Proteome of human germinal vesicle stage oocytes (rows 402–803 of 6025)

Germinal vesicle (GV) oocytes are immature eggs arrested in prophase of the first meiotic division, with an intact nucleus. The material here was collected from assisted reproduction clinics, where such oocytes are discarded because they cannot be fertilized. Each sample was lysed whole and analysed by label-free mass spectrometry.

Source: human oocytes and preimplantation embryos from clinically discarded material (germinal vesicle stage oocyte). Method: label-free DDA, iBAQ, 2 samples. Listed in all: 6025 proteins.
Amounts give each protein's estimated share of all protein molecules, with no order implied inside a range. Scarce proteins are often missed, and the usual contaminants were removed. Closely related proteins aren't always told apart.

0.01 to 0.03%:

| Gene name | Protein name |
| --- | --- |
| ABHD18 | Protein ABHD18 |
| ACAA2 | 3-ketoacyl-CoA thiolase, mitochondrial |
| ACLY | ATP-citrate synthase |
| ACOT7 | Cytosolic acyl coenzyme A thioester hydrolase |
| ACOT9 | Acyl-coenzyme A thioesterase 9, mitochondrial |
| ACTL8 | Actin-like protein 8 |
| ACTR2 | Actin-related protein 2 |
| ACTR3 | Actin-related protein 3 |
| ADH5 | Alcohol dehydrogenase class-3 |
| AGTRAP | Type-1 angiotensin II receptor-associated protein |
| AHSA1 | Activator of 90 kDa heat shock protein ATPase homolog 1 |
| AK2 | Adenylate kinase 2, mitochondrial |
| AKAP1 | A-kinase anchor protein 1, mitochondrial |
| ALDH4A1 | Delta-1-pyrroline-5-carboxylate dehydrogenase, mitochondrial |
| ALDH6A1 | Methylmalonate-semialdehyde/malonate-semialdehyde dehydrogenase [acylating], mitochondrial |
| ALDH9A1 | 4-trimethylaminobutyraldehyde dehydrogenase |
| ALDOC | Fructose-bisphosphate aldolase C |
| APMAP | Adipocyte plasma membrane-associated protein |
| APOO | MICOS complex subunit MIC26 |
| ARCN1 | Coatomer subunit delta |
| ARHGAP1 | Rho GTPase-activating protein 1 |
| ARPC1B | Actin-related protein 2/3 complex subunit 1B |
| ARPC2 | Actin-related protein 2/3 complex subunit 2 |
| ATIC | Bifunctional purine biosynthesis protein ATIC |
| ATP5MF | ATP synthase F(0) complex subunit f, mitochondrial |
| ATP5MG | ATP synthase F(0) complex subunit g, mitochondrial |
| ATP5MK | ATP synthase F(0) complex subunit k, mitochondrial |
| ATP5PB | ATP synthase peripheral stalk subunit b, mitochondrial |
| ATP5PO | ATP synthase peripheral stalk subunit OSCP, mitochondrial |
| ATP6V1A | V-type proton ATPase catalytic subunit A |
| ATP6V1G1 | V-type proton ATPase subunit G 1 |
| AURKA | Aurora kinase A |
| C1orf50 | Uncharacterized protein C1orf50 |
| CALB1 | Calbindin |
| CALU | Calumenin |
| CAPNS1 | Calpain small subunit 1 |
| CAPZA1 | F-actin-capping protein subunit alpha-1 |
| CAPZB | F-actin-capping protein subunit beta |
| CARHSP1 | Calcium-regulated heat-stable protein 1 |
| CCS | Copper chaperone for superoxide dismutase |
| CDC42 | Cell division control protein 42 homolog |
| CDCA3 | Cell division cycle-associated protein 3 |
| CDO1 | Cysteine dioxygenase type 1 |
| CFL2 | Cofilin-2 |
| CHCHD2/CHCHD2P9 | Coiled-coil-helix-coiled-coil-helix domain-containing protein 2 |
| CHCHD3 | MICOS complex subunit MIC19 |
| CHCHD6 | MICOS complex subunit MIC25 |
| CIAPIN1 | Anamorsin |
| CISD1 | CDGSH iron-sulfur domain-containing protein 1 |
| CLIC4 | Chloride intracellular channel protein 4 |
| CLTB | Clathrin light chain B |
| CNPY3 | Protein canopy homolog 3 |
| COCH | Cochlin |
| COMMD1 | COMM domain-containing protein 1 |
| COMMD4 | COMM domain-containing protein 4 |
| COMMD6 | COMM domain-containing protein 6 |
| COMMD8 | COMM domain-containing protein 8 |
| COPB1 | Coatomer subunit beta |
| COPB2 | Coatomer subunit beta' |
| COPS2 | COP9 signalosome complex subunit 2 |
| COPS5 | COP9 signalosome complex subunit 5 |
| COPS8 | COP9 signalosome complex subunit 8 |
| COPZ1 | Coatomer subunit zeta-1 |
| CORO1A | Coronin-1A |
| COTL1 | Coactosin-like protein |
| COX20 | Cytochrome c oxidase assembly protein COX20, mitochondrial |
| COX4I1 | Cytochrome c oxidase subunit 4 isoform 1, mitochondrial |
| COX5A | Cytochrome c oxidase subunit 5A, mitochondrial |
| COX5B | Cytochrome c oxidase subunit 5B, mitochondrial |
| COX6B1 | Cytochrome c oxidase subunit 6B1 |
| CPOX | Oxygen-dependent coproporphyrinogen-III oxidase, mitochondrial |
| CTSB | Cathepsin B |
| CTSD | Cathepsin D |
| CYBC1 | Cytochrome b-245 chaperone 1 |
| CYC1 | Cytochrome c1, heme protein, mitochondrial |
| CYCS | Cytochrome c |
| CZIB | CXXC motif containing zinc binding protein |
| DBI | Acyl-CoA-binding protein |
| DCTN2 | Dynactin subunit 2 |
| DCXR | L-xylulose reductase |
| DDOST | Dolichyl-diphosphooligosaccharide--protein glycosyltransferase 48 kDa subunit |
| DDX1 | ATP-dependent RNA helicase DDX1 |
| DDX3X/DDX3Y | ATP-dependent RNA helicase DDX3X |
| DECR1 | 2,4-dienoyl-CoA reductase [(3E)-enoyl-CoA-producing], mitochondrial |
| DIABLO | Diablo IAP-binding mitochondrial protein |
| DLAT | Dihydrolipoyllysine-residue acetyltransferase component of pyruvate dehydrogenase complex, mitochondrial |
| DPH5 | Diphthine methyl ester synthase |
| DPP3 | Dipeptidyl peptidase 3 |
| DUT | Deoxyuridine 5'-triphosphate nucleotidohydrolase, mitochondrial |
| DYNC1H1 | Cytoplasmic dynein 1 heavy chain 1 |
| DYNC1I2 | Cytoplasmic dynein 1 intermediate chain 2 |
| ECHDC1 | Ethylmalonyl-CoA decarboxylase |
| ECI1 | Enoyl-CoA delta isomerase 1, mitochondrial |
| ELOB | Elongin-B |
| ELOC | Elongin-C |
| EPRS1 | Bifunctional glutamate/proline--tRNA ligase |
| ERLEC1 | Endoplasmic reticulum lectin 1 |
| ERP44 | Endoplasmic reticulum resident protein 44 |
| ESD | S-formylglutathione hydrolase |
| ETHE1 | Persulfide dioxygenase ETHE1, mitochondrial |
| FAM83B | Protein FAM83B |
| FDXR | NADPH:adrenodoxin oxidoreductase, mitochondrial |
| FHIT | Bis(5'-adenosyl)-triphosphatase |
| FLAD1 | FAD synthase |
| GALK1 | Galactokinase |
| GALM | Galactose mutarotase |
| GALNT2 | Polypeptide N-acetylgalactosaminyltransferase 2 |
| GMDS | GDP-mannose 4,6 dehydratase |
| GNS | N-acetylglucosamine-6-sulfatase |
| GOLPH3L | Golgi phosphoprotein 3-like |
| GPD1 | Glycerol-3-phosphate dehydrogenase [NAD(+)], cytoplasmic |
| GPS1 | COP9 signalosome complex subunit 1 |
| GPT2 | Alanine aminotransferase 2 |
| GRPEL1 | GrpE protein homolog 1, mitochondrial |
| GSS | Glutathione synthetase |
| GSTK1 | Glutathione S-transferase kappa 1 |
| GXYLT1 | Glucoside xylosyltransferase 1 |
| H2AC14/H2AC12/H2AC11/… | Histone H2A type 1-J |
| H2BC14/H2BC13/H2BC15/… | Histone H2B type 1-M |
| HARS1 | Histidine--tRNA ligase, cytoplasmic |
| HDAC6 | Protein deacetylase HDAC6 |
| HDDC2 | 5'-deoxynucleotidase HDDC2 |
| HLA-A | HLA class I histocompatibility antigen, A alpha chain |
| HMGCL | Hydroxymethylglutaryl-CoA lyase, mitochondrial |
| HSD17B4 | Peroxisomal multifunctional enzyme type 2 |
| HSPA4L | Heat shock 70 kDa protein 4L |
| HSPH1 | Heat shock protein 105 kDa |
| HTRA1 | Serine protease HTRA1 |
| ICAM1 | Intercellular adhesion molecule 1 |
| IDI1 | Isopentenyl-diphosphate Delta-isomerase 1 |
| IGFBP2 | Insulin-like growth factor-binding protein 2 |
| ILRUN | Protein ILRUN |
| INPP1 | Inositol polyphosphate 1-phosphatase |
| IPO9 | Importin-9 |
| ISCU | Iron-sulfur cluster assembly enzyme ISCU |
| ISOC1 | Isochorismatase domain-containing protein 1 |
| ISOC2 | Isochorismatase domain-containing protein 2 |
| JPT2 | Jupiter microtubule associated homolog 2 |
| KHK | Ketohexokinase |
| KIF13B | Kinesin-like protein KIF13B |
| KPNA6 | Importin subunit alpha-7 |
| KRT19 | Keratin, type I cytoskeletal 19 |
| LAMTOR5 | Ragulator complex protein LAMTOR5 |
| LDHA | L-lactate dehydrogenase A chain |
| LMAN2 | Vesicular integral-membrane protein VIP36 |
| LRPPRC | Leucine-rich PPR motif-containing protein, mitochondrial |
| LRRC40 | Leucine-rich repeat-containing protein 40 |
| LRRC59 | Leucine-rich repeat-containing protein 59 |
| LSM4 | U6 snRNA-associated Sm-like protein LSm4 |
| LSM6 | U6 snRNA-associated Sm-like protein LSm6 |
| LYPLA1 | Acyl-protein thioesterase 1 |
| MANF | Mesencephalic astrocyte-derived neurotrophic factor |
| MGMT | Methylated-DNA--protein-cysteine methyltransferase |
| MRPL12 | Large ribosomal subunit protein bL12m |
| MRPL22 | Large ribosomal subunit protein uL22m |
| MRPS24 | Small ribosomal subunit protein uS3m |
| MTCH2 | Mitochondrial carrier homolog 2 |
| MTMR3 | Phosphatidylinositol-3,5-bisphosphate 3-phosphatase MTMR3 |
| MYH9 | Myosin-9 |
| MYL6 | Myosin light polypeptide 6 |
| MYL6B | Myosin light chain 6B |
| MYO9B | Unconventional myosin-IXb |
| NACA | Nascent polypeptide-associated complex subunit alpha |
| NADK2 | NAD kinase 2, mitochondrial |
| NAPA | Alpha-soluble NSF attachment protein |
| NAXE | NAD(P)H-hydrate epimerase |
| NCEH1 | Neutral cholesterol ester hydrolase 1 |
| NDUFA5 | NADH dehydrogenase [ubiquinone] 1 alpha subcomplex subunit 5 |
| NDUFS3 | NADH dehydrogenase [ubiquinone] iron-sulfur protein 3, mitochondrial |
| NENF | Neudesin |
| NHERF1 | Na(+)/H(+) exchange regulatory cofactor NHE-RF1 |
| NPEPPS | Puromycin-sensitive aminopeptidase |
| NPM1 | Nucleophosmin |
| NSUN4 | 5-cytosine rRNA methyltransferase NSUN4 |
| NUTF2 | Nuclear transport factor 2 |
| OSTF1 | Osteoclast-stimulating factor 1 |
| PAFAH1B2 | Platelet-activating factor acetylhydrolase IB subunit alpha2 |
| PAFAH1B3 | Platelet-activating factor acetylhydrolase IB subunit alpha1 |
| PARL | Presenilin-associated rhomboid-like protein, mitochondrial |
| PARP16 | Protein mono-ADP-ribosyltransferase PARP16 |
| PATL2 | Protein PAT1 homolog 2 |
| PCBP2 | Poly(rC)-binding protein 2 |
| PCNA | Proliferating cell nuclear antigen |
| PDCD6IP | Programmed cell death 6-interacting protein |
| PDCL3 | Phosducin-like protein 3 |
| PFKL | ATP-dependent 6-phosphofructokinase, liver type |
| PHPT1 | 14 kDa phosphohistidine phosphatase |
| PIN1 | Peptidyl-prolyl cis-trans isomerase NIMA-interacting 1 |
| PIP4K2C | Phosphatidylinositol 5-phosphate 4-kinase type-2 gamma |
| PITHD1 | PITH domain-containing protein 1 |
| PITPNA | Phosphatidylinositol transfer protein alpha isoform |
| PLS1 | Plastin-1 |
| PON2 | Serum paraoxonase/arylesterase 2 |
| POT1 | Protection of telomeres protein 1 |
| PPA1 | Inorganic pyrophosphatase |
| PPARD | Peroxisome proliferator-activated receptor delta |
| PPP1R7 | Protein phosphatase 1 regulatory subunit 7 |
| PPP2R1A | Serine/threonine-protein phosphatase 2A 65 kDa regulatory subunit A alpha isoform |
| PPP4R1 | Serine/threonine-protein phosphatase 4 regulatory subunit 1 |
| PREB | Guanine nucleotide-exchange factor SEC12 |
| PRKCSH | Glucosidase 2 subunit beta |
| PRPF19 | Pre-mRNA-processing factor 19 |
| PRPS1 | Ribose-phosphate pyrophosphokinase 1 |
| PSMA1 | Proteasome subunit alpha type-1 |
| PSMA3 | Proteasome subunit alpha type-3 |
| PSMA4 | Proteasome subunit alpha type-4 |
| PSMA5 | Proteasome subunit alpha type-5 |
| PSMA6 | Proteasome subunit alpha type-6 |
| PSMA7 | Proteasome subunit alpha type-7 |
| PSMB3 | Proteasome subunit beta type-3 |
| PSMB5 | Proteasome subunit beta type-5 |
| PSMB6 | Proteasome subunit beta type-6 |
| PSMC1 | 26S proteasome regulatory subunit 4 |
| PSMC2 | 26S proteasome regulatory subunit 7 |
| PSMC4 | 26S proteasome regulatory subunit 6B |
| PSMC5 | 26S proteasome regulatory subunit 8 |
| PSMC6 | 26S proteasome regulatory subunit 10B |
| PSMD1 | 26S proteasome non-ATPase regulatory subunit 1 |
| PSMD11 | 26S proteasome non-ATPase regulatory subunit 11 |
| PSMD12 | 26S proteasome non-ATPase regulatory subunit 12 |
| PSMD13 | 26S proteasome non-ATPase regulatory subunit 13 |
| PSMD2 | 26S proteasome non-ATPase regulatory subunit 2 |
| PSMD6 | 26S proteasome non-ATPase regulatory subunit 6 |
| PSMD7 | 26S proteasome non-ATPase regulatory subunit 7 |
| RAB18 | Ras-related protein Rab-18 |
| RAB21 | Ras-related protein Rab-21 |
| RAB4B | Ras-related protein Rab-4B |
| RAB6B | Ras-related protein Rab-6B |
| RAB7A | Ras-related protein Rab-7a |
| RAB8A | Ras-related protein Rab-8A |
| RACK1 | Small ribosomal subunit protein RACK1 |
| RANBP1 | Ran-specific GTPase-activating protein |
| RAP1B/RAP1BL | Ras-related protein Rap-1b |
| RARRES2 | Retinoic acid receptor responder protein 2 |
| RER1 | Protein RER1 |
| RNH1 | Ribonuclease inhibitor |
| RPA2 | Replication protein A 32 kDa subunit |
| RPL11 | Large ribosomal subunit protein uL5 |
| RPL12 | Large ribosomal subunit protein uL11 |
| RPL13A/RPL13AP3 | Large ribosomal subunit protein uL13 |
| RPL15 | Large ribosomal subunit protein eL15 |
| RPL17 | Large ribosomal subunit protein uL22 |
| RPL18 | Large ribosomal subunit protein eL18 |
| RPL19 | Large ribosomal subunit protein eL19 |
| RPL23A | Large ribosomal subunit protein uL23 |
| RPL27A | Large ribosomal subunit protein uL15 |
| RPL29 | Large ribosomal subunit protein eL29 |
| RPL3 | Large ribosomal subunit protein uL3 |
| RPL30 | Large ribosomal subunit protein eL30 |
| RPL32 | Large ribosomal subunit protein eL32 |
| RPL37A | Large ribosomal subunit protein eL43 |
| RPL38 | Large ribosomal subunit protein eL38 |
| RPL4 | Large ribosomal subunit protein uL4 |
| RPL6 | Large ribosomal subunit protein eL6 |
| RPL7 | Large ribosomal subunit protein uL30 |
| RPL7A | Large ribosomal subunit protein eL8 |
| RPL9 | Large ribosomal subunit protein uL6 |
| RPN1 | Dolichyl-diphosphooligosaccharide--protein glycosyltransferase subunit 1 |
| RPN2 | Dolichyl-diphosphooligosaccharide--protein glycosyltransferase subunit 2 |
| RPS11 | Small ribosomal subunit protein uS17 |
| RPS12 | Small ribosomal subunit protein eS12 |
| RPS13 | Small ribosomal subunit protein uS15 |
| RPS15A | Small ribosomal subunit protein uS8 |
| RPS16 | Small ribosomal subunit protein uS9 |
| RPS17 | Small ribosomal subunit protein eS17 |
| RPS18 | Small ribosomal subunit protein uS13 |
| RPS19 | Small ribosomal subunit protein eS19 |
| RPS2 | Small ribosomal subunit protein uS5 |
| RPS20 | Small ribosomal subunit protein uS10 |
| RPS25 | Small ribosomal subunit protein eS25 |
| RPS3 | Small ribosomal subunit protein uS3 |
| RPS3A | Small ribosomal subunit protein eS1 |
| RPS4X | Small ribosomal subunit protein eS4, X isoform |
| RPS5 | Small ribosomal subunit protein uS7 |
| RPS6 | Small ribosomal subunit protein eS6 |
| RPS7 | Small ribosomal subunit protein eS7 |
| RPS9 | Small ribosomal subunit protein uS4 |
| RSF1 | Remodeling and spacing factor 1 |
| RTCA | RNA 3'-terminal phosphate cyclase |
| RTCB | RNA-splicing ligase RtcB homolog |
| RTN4 | Reticulon-4 |
| RUVBL1 | RuvB-like 1 |
| RUVBL2 | RuvB-like 2 |
| SARS1 | Serine--tRNA ligase, cytoplasmic |
| SCCPDH | Saccharopine dehydrogenase-like oxidoreductase |
| SCFD1 | Sec1 family domain-containing protein 1 |
| SDF2L1 | Stromal cell-derived factor 2-like protein 1 |
| SEC22B | Vesicle-trafficking protein SEC22b |
| SEC23A | Protein transport protein Sec23A |
| SEL1L | Protein sel-1 homolog 1 |
| SET/SETSIP | Protein SET |
| SFN | 14-3-3 protein sigma |
| SFXN1 | Sideroflexin-1 |
| SHMT2 | Serine hydroxymethyltransferase, mitochondrial |
| SHOC2 | Leucine-rich repeat protein SHOC-2 |
| SIL1 | Nucleotide exchange factor SIL1 |
| SLC25A1 | Tricarboxylate transport protein, mitochondrial |
| SLC7A8 | Large neutral amino acids transporter small subunit 2 |
| SNRPD3 | Small nuclear ribonucleoprotein Sm D3 |
| SNX3 | Sorting nexin-3 |
| SORD | Sorbitol dehydrogenase |
| SPCS2 | Signal peptidase complex subunit 2 |
| SRM | Spermidine synthase |
| SRPRB | Signal recognition particle receptor subunit beta |
| SRRM2 | Serine/arginine repetitive matrix protein 2 |
| STXBP2 | Syntaxin-binding protein 2 |
| SUCLA2 | Succinate--CoA ligase [ADP-forming] subunit beta, mitochondrial |
| SUCLG1 | Succinate--CoA ligase [ADP/GDP-forming] subunit alpha, mitochondrial |
| SUMO2/SUMO4/SUMO3 | Small ubiquitin-related modifier 2 |
| SYAP1 | Synapse-associated protein 1 |
| SYNJ2BP | Synaptojanin-2-binding protein |
| TAF12 | Transcription initiation factor TFIID subunit 12 |
| TAGLN2 | Transgelin-2 |
| TIMM13 | Mitochondrial import inner membrane translocase subunit Tim13 |
| TIMM44 | Mitochondrial import inner membrane translocase subunit TIM44 |
| TKT | Transketolase |
| TM9SF2 | Transmembrane 9 superfamily member 2 |
| TMEM126A | Transmembrane protein 126A |
| TMEM9B | Transmembrane protein 9B |
| TOMM22 | Mitochondrial import receptor subunit TOM22 homolog |
| TOMM6 | Mitochondrial import receptor subunit TOM6 homolog |
| TOMM70 | Mitochondrial import receptor subunit TOM70 |
| TPD52L2 | Tumor protein D54 |
| TPM1 | Tropomyosin alpha-1 chain |
| TPM3 | Tropomyosin alpha-3 chain |
| TRAF2 | TNF receptor-associated factor 2 |
| TSFM | Elongation factor Ts, mitochondrial |
| TSKU | Tsukushi |
| TSPYL2 | Testis-specific Y-encoded-like protein 2 |
| TSTD1 | Thiosulfate:glutathione sulfurtransferase |
| TUBG1/TUBG2 | Tubulin gamma-1 chain |
| TXN2 | Thioredoxin, mitochondrial |
| TXNL1 | Thioredoxin-like protein 1 |
| UBA1 | Ubiquitin-like modifier-activating enzyme 1 |
| UBA6 | Ubiquitin-like modifier-activating enzyme 6 |
| UBE2M | NEDD8-conjugating enzyme Ubc12 |
| UFC1 | Ubiquitin-fold modifier-conjugating enzyme 1 |
| UFM1 | Ubiquitin-fold modifier 1 |
| UGDH | UDP-glucose 6-dehydrogenase |
| UGGT1 | UDP-glucose:glycoprotein glucosyltransferase 1 |
| UGGT2 | UDP-glucose:glycoprotein glucosyltransferase 2 |
| UMPS | Uridine 5'-monophosphate synthase |
| UQCRC2 | Cytochrome b-c1 complex subunit 2, mitochondrial |
| USP9X | Ubiquitin carboxyl-terminal hydrolase 9X |
| VAPA | Vesicle-associated membrane protein-associated protein A |
| VAPB | Vesicle-associated membrane protein-associated protein B/C |
| VAT1 | Synaptic vesicle membrane protein VAT-1 homolog |
| VPS26A | Vacuolar protein sorting-associated protein 26A |
| VPS28 | Vacuolar protein sorting-associated protein 28 homolog |
| VPS29 | Vacuolar protein sorting-associated protein 29 |
| VPS35 | Vacuolar protein sorting-associated protein 35 |
| VPS8 | Vacuolar protein sorting-associated protein 8 homolog |
| VTA1 | Vacuolar protein sorting-associated protein VTA1 homolog |
| VWA5A | von Willebrand factor A domain-containing protein 5A |
| WDR45 | WD repeat domain phosphoinositide-interacting protein 4 |
| ZP4 | Zona pellucida sperm-binding protein 4 |

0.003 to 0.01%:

| Gene | Description |
| --- | --- |
| ARSK | Arylsulfatase K |
| ASPSCR1 | Tether containing UBX domain for GLUT4 |
| BMP15 | Bone morphogenetic protein 15 |
| CLPB | Mitochondrial disaggregase |
| COPA | Coatomer subunit alpha |
| COX7A2 | Cytochrome c oxidase subunit 7A2, mitochondrial |
| CRK | Adapter molecule crk |
| DMTF1 | Cyclin-D-binding Myb-like transcription factor 1 |
| DNAAF5 | Dynein axonemal assembly factor 5 |
| DNAJA3 | DnaJ homolog subfamily A member 3, mitochondrial |
| EIF4A2 | Eukaryotic initiation factor 4A-II |
| EIF4E1B | Eukaryotic translation initiation factor 4E type 1B |
| FARSB | Phenylalanine--tRNA ligase beta subunit |
| FXR1 | RNA-binding protein FXR1 |
| HMOX2 | Heme oxygenase 2 |
| HNRNPA1 | Heterogeneous nuclear ribonucleoprotein A1 |
| HVCN1 | Voltage-gated hydrogen channel 1 |
| KIAA1614 | Uncharacterized protein KIAA1614 |
| LAP3 | Cytosol aminopeptidase |
| LRRC47 | Leucine-rich repeat-containing protein 47 |
| MRPL24 | Large ribosomal subunit protein uL24m |
| NANS | N-acetylneuraminate-9-phosphate synthase |
| NECAP1 | Adaptin ear-binding coat-associated protein 1 |
| NTAN1 | Protein N-terminal asparagine amidohydrolase |
| PDXDC1 | Pyridoxal-dependent decarboxylase domain-containing protein 1 |
| PGRMC2 | Membrane-associated progesterone receptor component 2 |
| PPA2 | Inorganic pyrophosphatase 2, mitochondrial |
| PPP1CA | Serine/threonine-protein phosphatase PP1-alpha catalytic subunit |
| PSMB2 | Proteasome subunit beta type-2 |
| PSMC3 | 26S proteasome regulatory subunit 6A |
| RAD23B | UV excision repair protein RAD23 homolog B |
| RHOG | Rho-related GTP-binding protein RhoG |
| RRAGA | Ras-related GTP-binding protein A |
| SACM1L | Phosphatidylinositol-3-phosphatase SAC1 |
| SDHA | Succinate dehydrogenase [ubiquinone] flavoprotein subunit, mitochondrial |
| SH3BGRL3 | SH3 domain-binding glutamic acid-rich-like protein 3 |
| SHLD2 | Shieldin complex subunit 2 |
| SLC25A20 | Mitochondrial carnitine/acylcarnitine carrier protein |
| SRP54 | Signal recognition particle subunit SRP54 |
| STRAP | Serine-threonine kinase receptor-associated protein |
| TMEM205 | Transmembrane protein 205 |
| TPD52 | Tumor protein D52 |
| TXNDC12 | Thioredoxin domain-containing protein 12 |
| UBE2K | Ubiquitin-conjugating enzyme E2 K |
| USP14 | Ubiquitin carboxyl-terminal hydrolase 14 |
| WARS1 | Tryptophan--tRNA ligase, cytoplasmic |